eutB, Ethanolamine ammonia-lyase large subunit in Escherichia coli

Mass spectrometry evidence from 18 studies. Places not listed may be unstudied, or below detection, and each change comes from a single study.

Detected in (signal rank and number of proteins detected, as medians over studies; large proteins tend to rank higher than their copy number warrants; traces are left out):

  cultured cells; #1100 of 2300 (12 studies, middle half 1000 to 1300)
  cultured cells (Escherichia coli with Escherichia virus T7); #1300 of 2700 (1 study)
  biofilm; #1400 of 2500 (1 study)
  cultured cells (Escherichia coli with Escherichia phage hildybeyeler); #1500 of 2400 (1 study)

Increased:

  uropathogenic Escherichia coli CFT073 cells grown in MOPS glucose minimal medium | fur deletion vs wild type, anaerobic growth | 2× (n=3)
  Escherichia coli K-12 MG1655 cells grown in Gutnick minimal medium and nitrogen-starved for 24 h | hfq deletion vs wild type | 1.5× (n=3)

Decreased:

  Escherichia coli K-12 cells | editing-deficient IleRS vs wild-type IleRS, both with clpB deletion and valine added | 1.9× (n=4)
  Escherichia coli K-12 cells | valine added vs no addition, editing-deficient IleRS with clpB deletion | 1.9× (n=4)
  Escherichia coli K-12 cells | valine added vs no addition, editing-deficient IleRS | 1.8× (n=4)
  Escherichia coli K-12 MG1655 cells grown in Gutnick minimal medium and nitrogen-starved for 24 h | sdsR deletion vs wild type | 1.8× (n=3)
  engineered formatotrophic Escherichia coli K4 strains | evolved K4Me1 vs K4e parental strain | 1.5× (n=3)

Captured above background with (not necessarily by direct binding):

  soluble lysate of Escherichia coli on Ni-NTA columns | Resc4 pull-down vs column without bait | 44× (n=2)